# MAP6, Microtubule-associated protein 6 in Homo sapiens

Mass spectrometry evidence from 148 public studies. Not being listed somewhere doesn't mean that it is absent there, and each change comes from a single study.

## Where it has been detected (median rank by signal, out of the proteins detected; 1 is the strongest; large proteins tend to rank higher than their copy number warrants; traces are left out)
  premotor cortex | #33 of 3700 (1 study)
  motor cortex | #69 of 3000 (1 study)
  perirhinal cortex | #120 of 4900 (1 study)
  CA1 region of hippocampus | #140 of 5300 (1 study)
  entorhinal cortex | #140 of 4800 (1 study)
  dorsolateral prefrontal cortex | #120 of 2800 (1 study)
  cerebral cortex | #200 of 5500 (5 studies, 120 to 1000)
  hippocampus | #180 of 4100 (4 studies, 120 to 520)
  hippocampal graft (Homo sapiens with Mus musculus) | #270 of 7600 (1 study)
  brain | #230 of 4300 (6 studies, 67 to 460)
  prefrontal cortex | #150 of 1600 (3 studies, 140 to 450)
  substantia nigra | #220 of 3200 (4 studies, 110 to 540)
  iPSC-derived neuronal cells | #350 of 7600 (1 study)
  frontal cortex | #260 of 3500 (6 studies, 91 to 510)
  neural retina | #130 of 810 (1 study)
  medulla oblongata | #260 of 2900 (1 study)
  temporal lobe | #310 of 3800 (1 study)
  occipital cortex | #310 of 3800 (1 study)
  midbrain organoids | #380 of 4400 (2 studies, 300 to 460)
  temporal cortex | #410 of 4800 (2 studies, 400 to 410)
  cerebellar cortex | #240 of 1500 (1 study)
  pluripotent stem cell-derived neurons | #410 of 4100 (1 study)
  white matter | #330 of 2600 (5 studies, 170 to 720)
  parietal cortex | #390 of 3700 (1 study)
  iPSC-derived cortical neurons | #500 of 5500 (2 studies, 83 to 910)
  iPSC-derived neural cells | #670 of 8300 (1 study)
  iPSC-derived dopaminergic neurons | #710 of 8800 (1 study)
  amygdala | #320 of 1700 (1 study)
  sensorimotor cortex | #440 of 3200 (1 study)
  middle temporal gyrus | #480 of 3200 (1 study)
  glioblastoma tumor | #480 of 3100 (1 study)
  cerebellum | #570 of 3700 (5 studies, 360 to 890)
  iPSC-derived midbrain dopaminergic neurons | #840 of 6800 (2 studies, 630 to 1100)
  retina | #680 of 4100 (2 studies, 310 to 1000)
  subplate | #310 of 830 (1 study)
  induced neurons | #850 of 5900 (5 studies, 300 to 1900)
  spinal cord | #340 of 820 (1 study)
  olfactory bulb | #730 of 3000 (2 studies, 450 to 1000)
  brain parenchyma | #320 of 570 (1 study)
  brainstem | #920 of 4000 (1 study)
  cortical organoids | #1000 of 4900 (4 studies, 180 to 1600)
  iPSC-derived neurons | #1200 of 6900 (5 studies, 380 to 4700)
  cortical plate | #780 of 2600 (1 study)
  glioblastoma | #1100 of 4300 (2 studies, 430 to 1800)
  meninges | #950 of 2400 (1 study)
  glomerulus | #850 of 1800 (4 studies, 530 to 2200)
  cerebral organoids | #1600 of 6500 (6 studies, 610 to 2600)
  trigeminal ganglion | #970 of 2300 (1 study)
  high-grade glioma | #1400 of 4600 (1 study)
  brain organoids (Homo sapiens with Oropouche virus) | #1500 of 5200 (1 study)
  dentate gyrus | #1500 of 4900 (1 study)
  medulloblastoma tumor | #2000 of 8300 (1 study)
  Purkinje cells | #1400 of 3400 (1 study)
  glomeruli | #980 of 1600 (3 studies, 380 to 1400)
  medulloblastoma | #2200 of 7700 (2 studies, 2000 to 2500)
  cortical neurons | #1400 of 2200 (1 study)
  neurons | #2300 of 5800 (1 study)
  colon submucosa/wall | #1700 of 3000 (1 study)
  NB1 cells | #2800 of 6700 (1 study)
  brainstem organoids | #1800 of 3000 (1 study)
  ventricular zone | #1800 of 2600 (1 study)
  LGG275 astrocytoma cells | #2600 of 5300 (1 study)
  iPSC-derived astrocytes (Homo sapiens with JC polyomavirus) | #3200 of 7600 (1 study)
  double-positive cells | #2900 of 5800 (1 study)
  telencephalic organoids | #2900 of 5900 (1 study)
  pheochromocytoma cells | #2300 of 3600 (1 study)
  honeycomb cyst airway | #2400 of 3500 (1 study)
  colon | #3500 of 5800 (2 studies, 2600 to 4300)
  TT cells | #4300 of 8100 (1 study)
  SH-SY5Y cells | #4700 of 8700 (3 studies, 4100 to 4700)
  iPSC-derived midbrain progenitor cells | #4100 of 6700 (1 study)
  neural progenitor cells | #3900 of 5700 (1 study)
  lung | #5000 of 8800 (1 study)
  Mast97 cells | #5000 of 8700 (1 study)
  pancreatic neuroendocrine neoplasm | #4500 of 7000 (1 study)
  adrenal gland | #4300 of 6300 (1 study)
  KCNR cells | #5000 of 8700 (1 study)
  neural stem cells | #5000 of 8400 (2 studies, 3500 to 6600)
  MAST109 cells | #5300 of 8700 (1 study)

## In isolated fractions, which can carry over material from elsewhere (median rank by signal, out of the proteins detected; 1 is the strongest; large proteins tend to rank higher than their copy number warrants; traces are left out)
  hippocampus, lysis buffer extract | #52 of 4300 (1 study)
  caudate nucleus, extracellular vesicles | #33 of 840 (1 study)
  hippocampus, extracellular vesicles | #34 of 870 (1 study)
  prefrontal cortex, extracellular vesicles | #35 of 820 (1 study)
  hippocampus, RIPA buffer extract | #100 of 4200 (1 study)
  retina, lysis buffer extract | #120 of 4400 (1 study)
  frontal cortex, sarkosyl-insoluble fraction | #55 of 720 (1 study)
  iPSC-derived motor neurons, synaptosomes | #120 of 3300 (1 study)
  cerebral cortex, synaptoneurosomes | #210 of 5400 (1 study)
  brain, total lysate | #95 of 1100 (1 study)
  retina, RIPA buffer extract | #220 of 4600 (1 study)
  brain white matter, myelin | #290 of 4600 (1 study)
  frontal cortex, high-speed pellet | #150 of 1100 (1 study)
  substantia nigra pars compacta, neuromelanin granules | #170 of 1200 (1 study)
  white matter, extracellular vesicles | #360 of 3500 (1 study)
  frontal cortex, aggregate-depleted supernatant | #250 of 1500 (1 study)
  Brodmann area 39 cortex, sarkosyl-insoluble fraction | #230 of 1200 (1 study)
  angular gyrus, sarkosyl-insoluble fraction | #590 of 7500 (1 study)
  cerebral cortex, synaptosomes | #230 of 840 (1 study)
  cerebral cortex, insoluble fraction | #340 of 1200 (1 study)
  spinal cord, synaptoneurosomes | #760 of 5500 (1 study)
  brain, sarkosyl-insoluble fraction | #550 of 2500 (1 study)
  cerebral cortex, microvessels | #1300 of 6100 (1 study)
  neuroblastoma xenograft, plasma membrane | #1200 of 4400 (1 study)

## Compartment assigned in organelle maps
  nucleus (UniProt gives cytoplasm and cytoskeleton) | NCI-H1975 cells
  plasma membrane (UniProt gives cytoplasm and cytoskeleton) | iNeurons

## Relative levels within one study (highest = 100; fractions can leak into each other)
  spinal cord 100, subplate 56, striatum 23, cerebellar cortex 22, down to dorsal subventricular zone 13

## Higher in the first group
  day 25 vs day 0 of differentiation, in human cerebral organoids derived from stem cells: 1.5x (n=4)
  day 43 vs day 0 of differentiation, in human cerebral organoids derived from stem cells: 2x (n=4)
  day 70 vs day 0 of differentiation, in human cerebral organoids derived from stem cells: 2.7x (n=4)
  day 120 vs day 0 of differentiation, in human cerebral organoids derived from stem cells: 2.4x (n=4)
  neurons vs neural progenitor cells, in cortical neurons differentiated from human induced pluripotent stem cells vs neural progenitor cells differentiated from human induced pluripotent stem cells: 2.4x (n=6)
  cortical organoids (IDMA medium) vs undifferentiated iPSCs, in 10-week cortical organoids differentiated from human induced pluripotent stem cells vs human induced pluripotent stem cells (UCLiOO017-A-1 line): quantified only in IDMA organoid (n=3)
  cortical organoids (BrainPhys medium) vs undifferentiated iPSCs, in 10-week cortical organoids differentiated from human induced pluripotent stem cells vs human induced pluripotent stem cells (UCLiOO017-A-1 line): quantified only in BrainPhys organoid (n=3)
  14 days of differentiation (PBS) vs undifferentiated, in human neural stem cells differentiated in culture for 14 days vs human neural stem cells in culture: 3.7x (n=3)
  embryoid bodies vs iPSCs, in embryoid bodies differentiated from human hi12 iPSCs vs human hi12 induced pluripotent stem cells: 7.3x (n=3)
  doxycycline-induced SPG7 E409Q vs uninduced (DMSO), in human HEK cells with inducible His-tagged SPG7: 2x (n=5)
  MG132 (from 2 h after infection) vs no MG132, in vaccinia virus infection at 12 h, in human HFFF-TERT fibroblasts: 1.3x (n=3)
  Ngn2-induced neurons (18 days) vs hiPSCs, in human hiPSC-derived Ngn2-induced neurons vs human hiPSCs: 120x (n=2)
  day 1 vs day 0 of neuronal differentiation, in H9 human embryonic stem cells differentiating into induced neurons by NGN2 induction: 2x (n=2)
  day 2 vs day 0 of neuronal differentiation, in H9 human embryonic stem cells differentiating into induced neurons by NGN2 induction: 2.1x (n=2)
  day 4 vs day 0 of neuronal differentiation, in H9 human embryonic stem cells differentiating into induced neurons by NGN2 induction: 2.4x (n=2)
  day 6 vs day 0 of neuronal differentiation, in H9 human embryonic stem cells differentiating into induced neurons by NGN2 induction: 5.3x (n=2); this study has 3 more such comparisons
  9 days of differentiation vs undifferentiated iPSCs, in human iPSC-derived NGN2-induced glial-free excitatory neurons (igNeurons) differentiated from iPSCs: 7x (n=3)
  day 15 vs day 9 of differentiation, in human iPSC-derived NGN2-induced glial-free excitatory neurons (igNeurons) differentiated from iPSCs: 2.2x (n=3)
  day 40 neurons vs undifferentiated iPSCs, in human iPSC-derived NGN2-induced glial-free excitatory neurons (igNeurons) differentiated from iPSCs: 57x (n=3)
  day 7 of neuronal induction vs undifferentiated iPSCs, in human iPSC-derived cells carrying doxycycline-inducible NGN2, cultured feeder-free: quantified only in Day 7 neurons (n=3)
  day 14 of neuronal induction vs undifferentiated iPSCs, in human iPSC-derived cells carrying doxycycline-inducible NGN2, cultured feeder-free: quantified only in Day 14 neurons (n=3)
  day 7 of neuronal differentiation vs undifferentiated iPSCs, in human KOLF2.1J iPSCs differentiated into neurons in culture: 17x (n=5)
  day 10 of neuronal differentiation vs undifferentiated iPSCs, in human KOLF2.1J iPSCs differentiated into neurons in culture: 35x (n=5)
  day 14 of neuronal differentiation vs undifferentiated iPSCs, in human KOLF2.1J iPSCs differentiated into neurons in culture: 49x (n=5)
  day 21 of neuronal differentiation vs undifferentiated iPSCs, in human KOLF2.1J iPSCs differentiated into neurons in culture: 66x (n=5)
  day 28 of neuronal differentiation vs undifferentiated iPSCs, in human KOLF2.1J iPSCs differentiated into neurons in culture: 100x (n=5)
  day 5 vs day 3 of doxycycline-induced NGN3 differentiation, in human NGN3-inducible iPSC-derived neurons (NGN3m line) differentiated in culture: quantified only in Day 5 (n=3)
  day 15 of differentiation vs day 0, wild type, in human LUHMES cells differentiated towards neurons in culture: quantified only in WT day 15 (n=3)
  large cell neuroendocrine carcinoma vs adenocarcinoma, in early-stage non-small cell lung cancer tumours: 2.8x (n=10)
  differentiation time point 10 vs time point 1, in human iPSC-derived patterned motor neurons: 17x (n=2)
  3D neurosphere culture vs 2D monolayer culture, in iPSC-derived neural stem cells from human donors: 2.7x (n=5)
  day 3 vs day 0 of neuronal induction, 2D culture, in human ReNcell neural stem cells differentiated into neurons: 6.2x (n=2)
  day 8 vs day 0 of neuronal induction, 2D culture, in human ReNcell neural stem cells differentiated into neurons: 9x (n=2)
  day 18 vs day 0 of neuronal induction, 2D culture, in human ReNcell neural stem cells differentiated into neurons: 6.2x (n=2)
  day 3 vs day 0 of neuronal induction, 3D culture, in human ReNcell neural stem cells differentiated into neurons: 3.6x (n=2); this study has 2 more such comparisons
  differentiated vs undifferentiated, wild type, in human SH-SY5Y neuroblastoma cells: quantified only in Diff WT (n=3)
  retinoic acid then retinoic acid plus TPA in 10% FBS for 6 days vs undifferentiated, in human SH-SY5Y neuroblastoma cells: 2x (n=3)
  retinoic acid in 3% FBS for 6 days vs undifferentiated, in human SH-SY5Y neuroblastoma cells: 4.1x (n=3)
  retinoic acid then retinoic acid plus TPA in 3% FBS for 6 days vs undifferentiated, in human SH-SY5Y neuroblastoma cells: 2.1x (n=3)
  day 90 vs day 60, in intact dorsal forebrain-enriched telencephalic organoids grown from human H9 embryonic stem cells: 1.4x (n=3)

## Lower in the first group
  adrenocortical tumour vs normal adrenal tissue, in adrenal gland tissue from children: 2.7x (n=32)
  triple-negative breast tumor vs matched adjacent non-tumor tissue, in surgically resected breast tissue from patients with triple-negative breast cancer: 3.2x (n=9)
  development group (neonates and infants) vs children and adults, in brain microvessels isolated from post-mortem human cortex: 5.7x (n=10)
  FAM134A/B/C, TEX264 and CCPG1 quintuple knockout vs wild type, in day-12 induced neurons derived from human H9 embryonic stem cells: 1.4x (n=3)
  ATG12 knockout vs wild type, in day-12 induced neurons derived from human H9 embryonic stem cells: 1.6x (n=3)
  H1N1 (MOI 5, 5 days) vs mock infection, in human iPSC-derived (KOLF2.1J) neurons differentiated for 21 days: 1.5x (n=3)
  HSV-1 (MOI 0.1, 5 days) vs mock infection, in human iPSC-derived (KOLF2.1J) neurons differentiated for 21 days: 4.8x (n=3)
  HSV-1 (MOI 1, 5 days) vs mock infection, in human iPSC-derived (KOLF2.1J) neurons differentiated for 21 days: 8.8x (n=3)
  HSV-1 (MOI 5, 5 days) vs mock infection, in human iPSC-derived (KOLF2.1J) neurons differentiated for 21 days: 5.3x (n=3)
  large cell carcinoma vs adenocarcinoma, in early-stage non-small cell lung cancer tumours: 1.5x (n=22)
  day 120 vs day 40 in hSYN1::dTomato+ neurons, in hSYN1::dTomato-positive cells FACS-sorted from telencephalic organoids grown from human H9 dual reporter stem cells: 2x (n=3)
  fragile X syndrome vs control, in neurons differentiated from human pluripotent stem cells: 1.5x (n=4)
  12 h after enzymatic dissociation vs undissociated monolayer, in human induced pluripotent stem cell-derived retinal pigment epithelium monolayers: 1.4x (n=3)
  48 h after enzymatic dissociation vs undissociated monolayer, in human induced pluripotent stem cell-derived retinal pigment epithelium monolayers: 2.1x (n=3)
  8 days vs 0 min of differentiation, in human pluripotent stem cells differentiating into cerebral organoids: 2.7x (n=4)

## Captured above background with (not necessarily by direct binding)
  mouse anti-ITM2B pull-down vs mouse IgG control, in anti-ITM2B immunoprecipitates from post-mortem human retina: 3.2x (n=3, technical repeats)

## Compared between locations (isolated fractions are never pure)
  density fraction 4 (endo-lysosomal-enriched EVs) vs fraction 1 (plasma membrane-enriched EVs), in extracellular vesicles isolated by density gradient from postmortem brain tissue of individuals with Alzheimer's disease: 2.4x lower (n=8)
  density fraction 7 (mitochondria-enriched EVs) vs fraction 4 (endo-lysosomal-enriched EVs), in extracellular vesicles isolated by density gradient from postmortem brain tissue of individuals with Alzheimer's disease: 3.1x lower (n=8)
  density fraction 8 vs fraction 1, in extracellular vesicles isolated by density gradient from postmortem brain tissue of individuals with Alzheimer's disease: 6x lower (n=5)
  isolated cerebral vessels vs bulk cortical tissue, in cortical brain tissue of healthy adult humans: 22x lower (n=4)
  cortical plate vs ventricular zone, in microdissected layers of human developing neocortex: 3.8x higher (n=4, technical repeats)
  neurites vs somata, wild-type ZNF804A, in Homo sapiens iPSC-derived cortical neurons: 3.3x higher (n=5)
  CD44-negative GLAST-negative oligodendrocyte-like cells vs CD44-positive GLAST-positive astrocyte-like cells, in sorted cells of the IDH1-mutant astrocytoma-derived line LGG275 after growth factor withdrawal: 3.6x lower (n=3)
  hSYN1::dTomato+ neurons vs SOX2::EGFP+ progenitors at day 40, in Homo sapiens: 2.5x higher (n=3)
  spinal cord vs cerebral cortex, in formalin-fixed paraffin-embedded mid-gestation human fetal brain tissue (14-16 gestational weeks): 4.4x higher (n=6)